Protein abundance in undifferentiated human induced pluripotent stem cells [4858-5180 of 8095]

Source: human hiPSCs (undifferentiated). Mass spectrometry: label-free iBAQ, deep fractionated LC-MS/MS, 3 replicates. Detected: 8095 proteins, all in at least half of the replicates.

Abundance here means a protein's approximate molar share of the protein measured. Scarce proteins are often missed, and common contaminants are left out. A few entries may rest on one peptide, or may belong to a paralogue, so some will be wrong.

| rank | symbol | amount (ppm) | detected in |
| --- | --- | --- | --- |
| 4858 | STARD3NL | 5.2 | 3/3 |
| 4859 | TIMP2 | 5.2 | 3/3 |
| 4860 | PTPRA | 5.1 | 3/3 |
| 4861 | LARGE2 | 5.1 | 3/3 |
| 4862 | SLC38A7 | 5.1 | 3/3 |
| 4863 | PAGR1 | 5.1 | 3/3 |
| 4864 | GALNT17 | 5.1 | 3/3 |
| 4865 | SH3GL3 | 5.1 | 3/3 |
| 4866 | KRT7 | 5.1 | 3/3 |
| 4867 | CRIPT | 5.1 | 3/3 |
| 4868 | LRRFIP2 | 5.1 | 3/3 |
| 4869 | POLG | 5.1 | 3/3 |
| 4870 | SLC25A33 | 5.1 | 3/3 |
| 4871 | OSTM1 | 5.1 | 3/3 |
| 4872 | ATG101 | 5.1 | 3/3 |
| 4873 | C1orf50 | 5.1 | 3/3 |
| 4874 | CAMKMT | 5.1 | 3/3 |
| 4875 | COMMD1 | 5.1 | 3/3 |
| 4876 | DYM | 5.1 | 3/3 |
| 4877 | ATAD2B | 5.1 | 3/3 |
| 4878 | KCTD15 | 5.1 | 3/3 |
| 4879 | ERF | 5.1 | 3/3 |
| 4880 | TRIM46 | 5.1 | 3/3 |
| 4881 | PYCARD | 5 | 3/3 |
| 4882 | USF1 | 5 | 3/3 |
| 4883 | CXXC5 | 5 | 3/3 |
| 4884 | CPNE2 | 5 | 3/3 |
| 4885 | PI4KB | 5 | 3/3 |
| 4886 | USE1 | 5 | 3/3 |
| 4887 | ABCB8 | 5 | 3/3 |
| 4888 | CHPF | 5 | 3/3 |
| 4889 | VRK2 | 5 | 3/3 |
| 4890 | PHKG2 | 5 | 3/3 |
| 4891 | SREK1 | 5 | 3/3 |
| 4892 | PCLO | 5 | 3/3 |
| 4893 | VGLL4 | 5 | 3/3 |
| 4894 | HMGCL | 5 | 3/3 |
| 4895 | ATP2B2 | 5 | 3/3 |
| 4896 | OPA3 | 5 | 3/3 |
| 4897 | SESN2 | 5 | 3/3 |
| 4898 | GUK1 | 5 | 3/3 |
| 4899 | ARMC9 | 4.9 | 3/3 |
| 4900 | PRR14L | 4.9 | 3/3 |
| 4901 | DDA1 | 4.9 | 3/3 |
| 4902 | NADK | 4.9 | 3/3 |
| 4903 | ARMC10 | 4.9 | 3/3 |
| 4904 | ATN1 | 4.9 | 3/3 |
| 4905 | ABL1 | 4.9 | 3/3 |
| 4906 | MTERF3 | 4.9 | 3/3 |
| 4907 | OLFM2 | 4.9 | 3/3 |
| 4908 | CMC1 | 4.9 | 3/3 |
| 4909 | DNASE2 | 4.9 | 3/3 |
| 4910 | NHERF2 | 4.9 | 3/3 |
| 4911 | HYI | 4.9 | 2/3 |
| 4912 | GGPS1 | 4.9 | 3/3 |
| 4913 | TMF1 | 4.9 | 3/3 |
| 4914 | IFT25 | 4.9 | 3/3 |
| 4915 | MPHOSPH8 | 4.9 | 3/3 |
| 4916 | FUT8 | 4.9 | 3/3 |
| 4917 | RABL6 | 4.9 | 3/3 |
| 4918 | RCOR1 | 4.9 | 3/3 |
| 4919 | PRKAB1 | 4.9 | 2/3 |
| 4920 | JAM3 | 4.9 | 3/3 |
| 4921 | ORM1 | 4.9 | 3/3 |
| 4922 | SBF2 | 4.9 | 3/3 |
| 4923 | DGKZ | 4.9 | 3/3 |
| 4924 | HLCS | 4.9 | 3/3 |
| 4925 | JAKMIP1 | 4.9 | 3/3 |
| 4926 | FGFR1 | 4.8 | 3/3 |
| 4927 | BPGM | 4.8 | 3/3 |
| 4928 | RAB12 | 4.8 | 3/3 |
| 4929 | SLC6A8 | 4.8 | 3/3 |
| 4930 | TGOLN2 | 4.8 | 3/3 |
| 4931 | DNAAF2 | 4.8 | 3/3 |
| 4932 | PTCD1 | 4.8 | 3/3 |
| 4933 | RANGRF | 4.8 | 3/3 |
| 4934 | ZDHHC17 | 4.8 | 3/3 |
| 4935 | RIPK2 | 4.8 | 3/3 |
| 4936 | PMF1 | 4.8 | 3/3 |
| 4937 | RAB39A | 4.8 | 3/3 |
| 4938 | PREX1 | 4.8 | 3/3 |
| 4939 | BRI3BP | 4.8 | 3/3 |
| 4940 | CCDC22 | 4.8 | 3/3 |
| 4941 | PIWIL3 | 4.8 | 2/3 |
| 4942 | ZBED1 | 4.8 | 3/3 |
| 4943 | PITPNM2 | 4.8 | 3/3 |
| 4944 | LAMA1 | 4.8 | 3/3 |
| 4945 | MAPK9 | 4.8 | 3/3 |
| 4946 | EEF1AKMT1 | 4.8 | 3/3 |
| 4947 | CLTB | 4.8 | 3/3 |
| 4948 | ZBTB33 | 4.7 | 3/3 |
| 4949 | UPP1 | 4.7 | 3/3 |
| 4950 | NISCH | 4.7 | 3/3 |
| 4951 | SELENOK | 4.7 | 3/3 |
| 4952 | IGSF1 | 4.7 | 2/3 |
| 4953 | NUB1 | 4.7 | 3/3 |
| 4954 | SIKE1 | 4.7 | 3/3 |
| 4955 | MED6 | 4.7 | 3/3 |
| 4956 | TNPO2 | 4.7 | 3/3 |
| 4957 | USF2 | 4.7 | 3/3 |
| 4958 | ALG2 | 4.7 | 3/3 |
| 4959 | CSNK1G3 | 4.7 | 3/3 |
| 4960 | RGS12 | 4.7 | 3/3 |
| 4961 | FANCG | 4.7 | 3/3 |
| 4962 | USP44 | 4.7 | 3/3 |
| 4963 | ALG9 | 4.7 | 3/3 |
| 4964 | BCL9L | 4.7 | 3/3 |
| 4965 | DMXL1 | 4.7 | 3/3 |
| 4966 | RAB5B | 4.7 | 3/3 |
| 4967 | SENP6 | 4.7 | 3/3 |
| 4968 | VAMP7 | 4.7 | 3/3 |
| 4969 | TIPIN | 4.7 | 3/3 |
| 4970 | RNASEH1 | 4.7 | 3/3 |
| 4971 | C1orf226 | 4.7 | 3/3 |
| 4972 | CDYL | 4.7 | 3/3 |
| 4973 | DESI1 | 4.7 | 3/3 |
| 4974 | CD46 | 4.6 | 3/3 |
| 4975 | FNDC3B | 4.6 | 3/3 |
| 4976 | SYF2 | 4.6 | 3/3 |
| 4977 | PANK1 | 4.6 | 3/3 |
| 4978 | ACSS2 | 4.6 | 3/3 |
| 4979 | PAXIP1 | 4.6 | 3/3 |
| 4980 | C9orf78 | 4.6 | 3/3 |
| 4981 | CPS1 | 4.6 | 3/3 |
| 4982 | IMPDH1 | 4.6 | 3/3 |
| 4983 | NEURL4 | 4.6 | 3/3 |
| 4984 | PIAS2 | 4.6 | 3/3 |
| 4985 | ACOT8 | 4.6 | 3/3 |
| 4986 | CABIN1 | 4.6 | 3/3 |
| 4987 | Q6ZSR9 | 4.6 | 3/3 |
| 4988 | MGST2 | 4.6 | 3/3 |
| 4989 | MED28 | 4.6 | 3/3 |
| 4990 | PLGRKT | 4.6 | 3/3 |
| 4991 | CYBC1 | 4.6 | 3/3 |
| 4992 | BET1L | 4.6 | 3/3 |
| 4993 | CHST4 | 4.6 | 3/3 |
| 4994 | LAPTM4A | 4.6 | 3/3 |
| 4995 | MAN1B1 | 4.6 | 3/3 |
| 4996 | IMPACT | 4.6 | 3/3 |
| 4997 | MORC3 | 4.6 | 3/3 |
| 4998 | LMF2 | 4.6 | 3/3 |
| 4999 | TRAF7 | 4.6 | 3/3 |
| 5000 | YIPF5 | 4.6 | 3/3 |
| 5001 | HS2ST1 | 4.6 | 3/3 |
| 5002 | MCAM | 4.6 | 3/3 |
| 5003 | RDH13 | 4.6 | 3/3 |
| 5004 | NCAPH2 | 4.6 | 3/3 |
| 5005 | KANK2 | 4.6 | 3/3 |
| 5006 | TUT7 | 4.6 | 3/3 |
| 5007 | TUBGCP6 | 4.6 | 3/3 |
| 5008 | RAB24 | 4.6 | 3/3 |
| 5009 | ACHE | 4.5 | 2/3 |
| 5010 | KATNAL1 | 4.5 | 3/3 |
| 5011 | GFM2 | 4.5 | 3/3 |
| 5012 | CORO2A | 4.5 | 3/3 |
| 5013 | LINGO1 | 4.5 | 3/3 |
| 5014 | RBFA | 4.5 | 3/3 |
| 5015 | PLA2G6 | 4.5 | 2/3 |
| 5016 | TARBP1 | 4.5 | 3/3 |
| 5017 | MYO5C | 4.5 | 3/3 |
| 5018 | ABHD11 | 4.5 | 3/3 |
| 5019 | MIB1 | 4.5 | 3/3 |
| 5020 | RMI2 | 4.5 | 3/3 |
| 5021 | ZNF114 | 4.5 | 2/3 |
| 5022 | PHF14 | 4.5 | 3/3 |
| 5023 | SCRN2 | 4.5 | 3/3 |
| 5024 | CAMK4 | 4.5 | 3/3 |
| 5025 | EXT2 | 4.5 | 3/3 |
| 5026 | SLC12A7 | 4.5 | 3/3 |
| 5027 | MICU1 | 4.5 | 3/3 |
| 5028 | EIF4EBP2 | 4.5 | 3/3 |
| 5029 | RAP2B | 4.5 | 3/3 |
| 5030 | IFT56 | 4.5 | 3/3 |
| 5031 | KCTD5 | 4.5 | 3/3 |
| 5032 | ASCC2 | 4.5 | 3/3 |
| 5033 | BRD8 | 4.5 | 3/3 |
| 5034 | RIMS1 | 4.5 | 3/3 |
| 5035 | GLA | 4.5 | 3/3 |
| 5036 | SYN1 | 4.5 | 3/3 |
| 5037 | BARD1 | 4.5 | 3/3 |
| 5038 | DENND4C | 4.5 | 3/3 |
| 5039 | VPS25 | 4.5 | 3/3 |
| 5040 | LRIG2 | 4.5 | 3/3 |
| 5041 | LRRC41 | 4.5 | 3/3 |
| 5042 | SLC39A1 | 4.5 | 3/3 |
| 5043 | TAOK2 | 4.5 | 3/3 |
| 5044 | SASH1 | 4.5 | 3/3 |
| 5045 | AMDHD2 | 4.4 | 3/3 |
| 5046 | WDR73 | 4.4 | 3/3 |
| 5047 | KANSL3 | 4.4 | 3/3 |
| 5048 | TMEM254 | 4.4 | 3/3 |
| 5049 | PRR11 | 4.4 | 3/3 |
| 5050 | POLR1H | 4.4 | 3/3 |
| 5051 | GNG12 | 4.4 | 3/3 |
| 5052 | TMUB1 | 4.4 | 3/3 |
| 5053 | FAM234A | 4.4 | 3/3 |
| 5054 | MSI2 | 4.4 | 3/3 |
| 5055 | DSCC1 | 4.4 | 3/3 |
| 5056 | GRAMD1A | 4.4 | 3/3 |
| 5057 | SPG21 | 4.4 | 2/3 |
| 5058 | MFSD10 | 4.4 | 3/3 |
| 5059 | GID8 | 4.4 | 3/3 |
| 5060 | KIF3A | 4.4 | 3/3 |
| 5061 | CASKIN1 | 4.4 | 3/3 |
| 5062 | ARFGEF3 | 4.4 | 3/3 |
| 5063 | CTNND2 | 4.4 | 3/3 |
| 5064 | AGAP3 | 4.4 | 3/3 |
| 5065 | HDAC6 | 4.4 | 3/3 |
| 5066 | GLE1 | 4.4 | 3/3 |
| 5067 | ELP6 | 4.3 | 3/3 |
| 5068 | SOX3 | 4.3 | 3/3 |
| 5069 | KIF7 | 4.3 | 3/3 |
| 5070 | ALG11 | 4.3 | 3/3 |
| 5071 | NAF1 | 4.3 | 3/3 |
| 5072 | TRMT13 | 4.3 | 3/3 |
| 5073 | PPP3CB | 4.3 | 2/3 |
| 5074 | USP1 | 4.3 | 3/3 |
| 5075 | ITCH | 4.3 | 3/3 |
| 5076 | NSMCE1 | 4.3 | 3/3 |
| 5077 | CEP135 | 4.3 | 3/3 |
| 5078 | RCC1L | 4.3 | 3/3 |
| 5079 | COX17 | 4.3 | 3/3 |
| 5080 | TBC1D1 | 4.3 | 3/3 |
| 5081 | MTRR | 4.3 | 3/3 |
| 5082 | PICK1 | 4.3 | 3/3 |
| 5083 | MEX3B | 4.3 | 3/3 |
| 5084 | RAD18 | 4.3 | 3/3 |
| 5085 | BCL2L13 | 4.3 | 3/3 |
| 5086 | ETV6 | 4.3 | 3/3 |
| 5087 | UIMC1 | 4.3 | 3/3 |
| 5088 | CHMP3 | 4.3 | 3/3 |
| 5089 | CAND2 | 4.3 | 3/3 |
| 5090 | TAMM41 | 4.3 | 3/3 |
| 5091 | VEZF1 | 4.3 | 3/3 |
| 5092 | FPGS | 4.3 | 3/3 |
| 5093 | S100A6 | 4.3 | 3/3 |
| 5094 | SPG11 | 4.3 | 3/3 |
| 5095 | SMCR8 | 4.2 | 3/3 |
| 5096 | RBBP6 | 4.2 | 3/3 |
| 5097 | HIRIP3 | 4.2 | 3/3 |
| 5098 | MTMR11 | 4.2 | 2/3 |
| 5099 | MARS2 | 4.2 | 3/3 |
| 5100 | SEMA3A | 4.2 | 2/3 |
| 5101 | PFKFB3 | 4.2 | 3/3 |
| 5102 | CRACD | 4.2 | 3/3 |
| 5103 | CUEDC2 | 4.2 | 3/3 |
| 5104 | CDAN1 | 4.2 | 3/3 |
| 5105 | PLEKHG2 | 4.2 | 3/3 |
| 5106 | RABL2A | 4.2 | 3/3 |
| 5107 | ZNF358 | 4.2 | 3/3 |
| 5108 | FKBP11 | 4.2 | 3/3 |
| 5109 | EGLN1 | 4.2 | 3/3 |
| 5110 | FLCN | 4.2 | 3/3 |
| 5111 | PCGF2 | 4.2 | 3/3 |
| 5112 | ATG9A | 4.2 | 3/3 |
| 5113 | VLDLR | 4.2 | 3/3 |
| 5114 | GABRB3 | 4.2 | 3/3 |
| 5115 | ZNF146 | 4.2 | 3/3 |
| 5116 | SURF6 | 4.2 | 3/3 |
| 5117 | AUTS2 | 4.2 | 3/3 |
| 5118 | TBC1D22A | 4.2 | 3/3 |
| 5119 | ZNF330 | 4.2 | 3/3 |
| 5120 | CD55 | 4.2 | 3/3 |
| 5121 | ITFG1 | 4.2 | 3/3 |
| 5122 | PISD | 4.2 | 3/3 |
| 5123 | CDS2 | 4.2 | 3/3 |
| 5124 | IFIT5 | 4.2 | 3/3 |
| 5125 | SLC38A10 | 4.2 | 3/3 |
| 5126 | BABAM1 | 4.2 | 3/3 |
| 5127 | PTPRK | 4.2 | 3/3 |
| 5128 | PLPP3 | 4.2 | 3/3 |
| 5129 | MTMR14 | 4.2 | 3/3 |
| 5130 | HMGN2 | 4.2 | 3/3 |
| 5131 | TIMM17B | 4.2 | 3/3 |
| 5132 | WDR13 | 4.2 | 3/3 |
| 5133 | ARMCX4 | 4.2 | 3/3 |
| 5134 | RBM4B | 4.2 | 3/3 |
| 5135 | DDX59 | 4.1 | 3/3 |
| 5136 | SH3D19 | 4.1 | 3/3 |
| 5137 | GLIPR2 | 4.1 | 3/3 |
| 5138 | PDPK1 | 4.1 | 3/3 |
| 5139 | FAM117B | 4.1 | 3/3 |
| 5140 | ULK1 | 4.1 | 3/3 |
| 5141 | ITGA4 | 4.1 | 2/3 |
| 5142 | PUM2 | 4.1 | 3/3 |
| 5143 | ZDHHC13 | 4.1 | 3/3 |
| 5144 | PAM | 4.1 | 3/3 |
| 5145 | GPATCH4 | 4.1 | 3/3 |
| 5146 | ASF1B | 4.1 | 3/3 |
| 5147 | VEZT | 4.1 | 3/3 |
| 5148 | C19orf25 | 4.1 | 3/3 |
| 5149 | POLR3K | 4.1 | 3/3 |
| 5150 | WDR35 | 4.1 | 3/3 |
| 5151 | CTNNA2 | 4.1 | 3/3 |
| 5152 | ICA1 | 4.1 | 3/3 |
| 5153 | KMT2C | 4.1 | 3/3 |
| 5154 | CKS1B | 4.1 | 3/3 |
| 5155 | AMT | 4.1 | 3/3 |
| 5156 | SMYD4 | 4.1 | 3/3 |
| 5157 | SLC52A2 | 4.1 | 3/3 |
| 5158 | CYTH2 | 4.1 | 3/3 |
| 5159 | KIAA1191 | 4.1 | 3/3 |
| 5160 | GTPBP3 | 4.1 | 3/3 |
| 5161 | PTDSS1 | 4.1 | 3/3 |
| 5162 | DPY19L1 | 4.1 | 3/3 |
| 5163 | IFT140 | 4.1 | 3/3 |
| 5164 | ITFG2 | 4.1 | 3/3 |
| 5165 | SMTN | 4.1 | 3/3 |
| 5166 | PHKA2 | 4.1 | 3/3 |
| 5167 | ZNF738 | 4.1 | 3/3 |
| 5168 | PRODH | 4.1 | 3/3 |
| 5169 | SLC4A7 | 4.1 | 3/3 |
| 5170 | ZFAND3 | 4.1 | 3/3 |
| 5171 | CNTN2 | 4 | 3/3 |
| 5172 | NXT1 | 4 | 3/3 |
| 5173 | PLEKHO2 | 4 | 3/3 |
| 5174 | BGN | 4 | 3/3 |
| 5175 | APTX | 4 | 3/3 |
| 5176 | ZNF830 | 4 | 3/3 |
| 5177 | ZNF618 | 4 | 3/3 |
| 5178 | CLSPN | 4 | 3/3 |
| 5179 | GJC1 | 4 | 3/3 |
| 5180 | KLHL3 | 4 | 3/3 |